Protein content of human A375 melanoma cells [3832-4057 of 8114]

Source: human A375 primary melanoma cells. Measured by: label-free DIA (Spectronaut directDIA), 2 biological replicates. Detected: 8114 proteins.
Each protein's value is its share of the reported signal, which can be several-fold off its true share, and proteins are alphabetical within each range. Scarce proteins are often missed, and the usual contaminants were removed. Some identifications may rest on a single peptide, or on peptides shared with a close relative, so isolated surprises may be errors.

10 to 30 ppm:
gene	protein
AAGAB	Alpha- and gamma-adaptin-binding protein p34
ACAD10	Acyl-CoA dehydrogenase family member 10
ADGRE5	Adhesion G protein-coupled receptor E5
AKT2	RAC-beta serine/threonine-protein kinase
ALG3	Dol-P-Man:Man(5)GlcNAc(2)-PP-Dol alpha-1,3-mannosyltransferase
ARHGEF12	Rho guanine nucleotide exchange factor 12
ARID2	AT-rich interactive domain-containing protein 2
ARMC9	LisH domain-containing protein ARMC9
ARMCX3	Armadillo repeat-containing X-linked protein 3
ARMT1	Damage-control phosphatase ARMT1
ASB6	Ankyrin repeat and SOCS box protein 6
ASCC1	Activating signal cointegrator 1 complex subunit 1
ASL	Argininosuccinate lyase
ATF1	Cyclic AMP-dependent transcription factor ATF-1
ATG4B	Cysteine protease ATG4B
ATG9A	Autophagy-related protein 9A
ATXN3	Ataxin-3
AVL9	Late secretory pathway protein AVL9 homolog
BAIAP2	BAR/IMD domain-containing adapter protein 2
BBX	HMG box transcription factor BBX
BCAR1	Breast cancer anti-estrogen resistance protein 1
BCAT1	Branched-chain-amino-acid aminotransferase, cytosolic
BICD2	Protein bicaudal D homolog 2
BLOC1S3	Biogenesis of lysosome-related organelles complex 1 subunit 3
BMI1	Polycomb complex protein BMI-1
BORCS5	BLOC-1-related complex subunit 5
BRD2	Bromodomain-containing protein 2
BRK1	Protein BRICK1
C2CD5	C2 domain-containing protein 5
CAPN7	Calpain-7
CASP4	Caspase-4
CAVIN1	Caveolae-associated protein 1
CCDC88A	Girdin
CCDC93	Coiled-coil domain-containing protein 93
CCDC97	Coiled-coil domain-containing protein 97
CCDC9B	Coiled-coil domain-containing protein 9B
CDH13	Cadherin-13
CDH2	Cadherin-2
CERS2	Ceramide synthase 2
CHD6	Chromodomain-helicase-DNA-binding protein 6
CHTF18	Chromosome transmission fidelity protein 18 homolog
CHUK	Inhibitor of nuclear factor kappa-B kinase subunit alpha
CIP2A	Protein CIP2A
CMC4	Cx9C motif-containing protein 4
CNOT10	CCR4-NOT transcription complex subunit 10
COG6	Conserved oligomeric Golgi complex subunit 6
COMMD10	COMM domain-containing protein 10
COMMD4	COMM domain-containing protein 4
COMMD6	COMM domain-containing protein 6
COQ7	NADPH-dependent 3-demethoxyubiquinone 3-hydroxylase, mitochondrial
CPT1A	Carnitine O-palmitoyltransferase 1, liver isoform
CROCC	Rootletin
CRYZL1	Quinone oxidoreductase-like protein 1
CTU2	Cytoplasmic tRNA 2-thiolation protein 2
CXorf38	Uncharacterized protein CXorf38
CYB561A3	Lysosomal membrane ascorbate-dependent ferrireductase CYB561A3
DPH1	2-(3-amino-3-carboxypropyl)histidine synthase subunit 1
DPH5	Diphthine methyl ester synthase
DST	Dystonin
DYNC2I1	Cytoplasmic dynein 2 intermediate chain 1
EED	Polycomb protein EED
EGLN1	Egl nine homolog 1
EHBP1L1	EH domain-binding protein 1-like protein 1
EHMT2	Histone-lysine N-methyltransferase EHMT2
ELP2	Elongator complex protein 2
EPB41	Protein 4.1
EXOC5	Exocyst complex component 5
FAM168A	Protein FAM168A
FAM210B	Protein FAM210B, mitochondrial
FARP1	FERM, ARHGEF and pleckstrin domain-containing protein 1
FASTKD5	FAST kinase domain-containing protein 5, mitochondrial
FHL2	Four and a half LIM domains protein 2
FOCAD	Focadhesin
FSD1	Fibronectin type III and SPRY domain-containing protein 1
GDAP2	Ganglioside-induced differentiation-associated protein 2
GLE1	mRNA export factor GLE1
GLS	Glutaminase kidney isoform, mitochondrial
GMEB1	Glucocorticoid modulatory element-binding protein 1
GOLPH3L	Golgi phosphoprotein 3-like
GPATCH1	G patch domain-containing protein 1
GSK3A	Glycogen synthase kinase-3 alpha
GSKIP	GSK3B-interacting protein
GSTM1	Glutathione S-transferase Mu 1
GTF2H1	General transcription factor IIH subunit 1
GTF3C1	General transcription factor 3C polypeptide 1
GTPBP3	5-taurinomethyluridine-[tRNA] synthase subunit GTPB3, mitochondrial
GUSB	Beta-glucuronidase
H1-1	Histone H1.1
HECTD3	E3 ubiquitin-protein ligase HECTD3
HMCES	Abasic site processing protein HMCES
HSPA4L	Heat shock 70 kDa protein 4L
HTATIP2	Protein HTATIP2
IL16	Pro-interleukin-16
IMPACT	Protein IMPACT
INPP1	Inositol polyphosphate 1-phosphatase
INTS11	Integrator complex subunit 11
INTS7	Integrator complex subunit 7
ITSN1	Intersectin-1
KDELR2	ER lumen protein-retaining receptor 2
L1RE1	LINE-1 retrotransposable element ORF1 protein
LDB1	LIM domain-binding protein 1
LRSAM1	E3 ubiquitin-protein ligase LRSAM1
LSM1	U6 snRNA-associated Sm-like protein LSm1
LSM14B	Protein LSM14 homolog B
MAPKAPK2	MAP kinase-activated protein kinase 2
MAPKAPK3	MAP kinase-activated protein kinase 3
MAPRE2	Microtubule-associated protein RP/EB family member 2
MED14	Mediator of RNA polymerase II transcription subunit 14
MED18	Mediator of RNA polymerase II transcription subunit 18
MED23	Mediator of RNA polymerase II transcription subunit 23
MED25	Mediator of RNA polymerase II transcription subunit 25
MED4	Mediator of RNA polymerase II transcription subunit 4
MEIOC	Meiosis-specific coiled-coil domain-containing protein MEIOC
MEOX2	Homeobox protein MOX-2
MIER1	Mesoderm induction early response protein 1
MKRN1	E3 ubiquitin-protein ligase makorin-1
MLLT1	Protein ENL
MPP2	MAGUK p55 subfamily member 2
MRPS17	Small ribosomal subunit protein uS17m
MRS2	Magnesium transporter MRS2 homolog, mitochondrial
MTRES1	Mitochondrial transcription rescue factor 1
MYEF2	Myelin expression factor 2
MYO1B	Unconventional myosin-Ib
NCAPG2	Condensin-2 complex subunit G2
NDUFAF1	Complex I intermediate-associated protein 30, mitochondrial
NEK9	Serine/threonine-protein kinase Nek9
NFATC2IP	NFATC2-interacting protein
NMNAT1	Nicotinamide/nicotinic acid mononucleotide adenylyltransferase 1
NUBPL	Iron-sulfur cluster transfer protein NUBPL
NUMBL	Numb-like protein
OPA1	Dynamin-like GTPase OPA1, mitochondrial
ORC3	Origin recognition complex subunit 3
PAGR1	PAXIP1-associated glutamate-rich protein 1
PAK4	Serine/threonine-protein kinase PAK 4
PAM16	Mitochondrial import inner membrane translocase subunit TIM16
PBK	Lymphokine-activated killer T-cell-originated protein kinase
PDE3A	cGMP-inhibited 3',5'-cyclic phosphodiesterase 3A
PDE6D	Retinal rod rhodopsin-sensitive cGMP 3',5'-cyclic phosphodiesterase subunit delta
PITHD1	PITH domain-containing protein 1
PKIG	cAMP-dependent protein kinase inhibitor gamma
PLOD2	Procollagen-lysine,2-oxoglutarate 5-dioxygenase 2
PLPP2	Phospholipid phosphatase 2
PNPLA6	Patatin-like phospholipase domain-containing protein 6
POLG	DNA polymerase subunit gamma-1
POR	NADPH--cytochrome P450 reductase
PPHLN1	Periphilin-1
PREPL	Prolyl endopeptidase-like
PRKCI	Protein kinase C iota type
PROCR	Endothelial protein C receptor
RAB6C	Ras-related protein Rab-6C
RABEP1	Rab GTPase-binding effector protein 1
RABGEF1	Rab5 GDP/GTP exchange factor
RAP2B	Ras-related protein Rap-2b
RBM6	RNA-binding protein 6
RDH14	Retinol dehydrogenase 14
RILPL1	RILP-like protein 1
RMND5A	E3 ubiquitin-protein transferase RMND5A
RNF113A	E3 ubiquitin-protein ligase RNF113A
RPL22L1	Ribosomal protein eL22-like
RPP25	Ribonuclease P protein subunit p25
RPS6KB1	Ribosomal protein S6 kinase beta-1
RRM2	Ribonucleoside-diphosphate reductase subunit M2
RTF2	Replication termination factor 2
RWDD4	RWD domain-containing protein 4
SDE2	Splicing regulator SDE2
SDHC	Succinate dehydrogenase cytochrome b560 subunit, mitochondrial
SDR39U1	Epimerase family protein SDR39U1
SEC63	Translocation protein SEC63 homolog
SEPHS2	Selenide, water dikinase 2
SETD1A	Histone-lysine N-methyltransferase SETD1A
SETD3	Actin-histidine N-methyltransferase
SETD7	Histone-lysine N-methyltransferase SETD7
SGTB	Small glutamine-rich tetratricopeptide repeat-containing protein beta
SHPK	Sedoheptulokinase
SHPRH	E3 ubiquitin-protein ligase SHPRH
SIGMAR1	Sigma non-opioid intracellular receptor 1
SLC12A2	Solute carrier family 12 member 2
SLC30A1	Proton-coupled zinc antiporter SLC30A1
SLC4A1AP	Kanadaptin
SLX9	Ribosome biogenesis protein SLX9 homolog
SMAD5	Mothers against decapentaplegic homolog 5
SMYD5	Protein-lysine N-trimethyltransferase SMYD5
SPTBN2	Spectrin beta chain, non-erythrocytic 2
SQOR	Sulfide:quinone oxidoreductase, mitochondrial
STAG1	Cohesin subunit SA-1
STAT2	Signal transducer and activator of transcription 2
STAU2	Double-stranded RNA-binding protein Staufen homolog 2
STK26	Serine/threonine-protein kinase 26
STX4	Syntaxin-4
STX5	Syntaxin-5
SURF1	Surfeit locus protein 1
TANGO2	Transport and Golgi organization protein 2 homolog
TAPBP	Tapasin
TBC1D17	TBC1 domain family member 17
TBK1	Serine/threonine-protein kinase TBK1
TCIRG1	V-type proton ATPase 116 kDa subunit a 3
TERF2	Telomeric repeat-binding factor 2
TESC	Calcineurin B homologous protein 3
TM7SF3	Transmembrane 7 superfamily member 3
TMEM106B	Transmembrane protein 106B
TMEM192	Transmembrane protein 192
TNFRSF10B	Tumor necrosis factor receptor superfamily member 10B
TOM1	Target of Myb1 membrane trafficking protein
TP53RK	EKC/KEOPS complex subunit TP53RK
TRAK2	Trafficking kinesin-binding protein 2
TRAPPC1	Trafficking protein particle complex subunit 1
TRIM32	E3 ubiquitin-protein ligase TRIM32
TRIM33	E3 ubiquitin-protein ligase TRIM33
TSEN34	tRNA-splicing endonuclease subunit Sen34
UBAC1	Ubiquitin-associated domain-containing protein 1
UBAP2	Ubiquitin-associated protein 2
UBASH3B	Ubiquitin-associated and SH3 domain-containing protein B
UBE2F	NEDD8-conjugating enzyme UBE2F
UBE2G1	Ubiquitin-conjugating enzyme E2 G1
UBE2H	Ubiquitin-conjugating enzyme E2 H
UBQLN4	Ubiquilin-4
UEVLD	Ubiquitin-conjugating enzyme E2 variant 3
USP47	Ubiquitin carboxyl-terminal hydrolase 47
VIPAS39	Spermatogenesis-defective protein 39 homolog
VPS72	Vacuolar protein sorting-associated protein 72 homolog
WDFY1	WD repeat and FYVE domain-containing protein 1
WDR44	WD repeat-containing protein 44
ZFYVE19	Abscission/NoCut checkpoint regulator
ZNF346	Zinc finger protein 346
ZNF609	Zinc finger protein 609
ZNF687	Zinc finger protein 687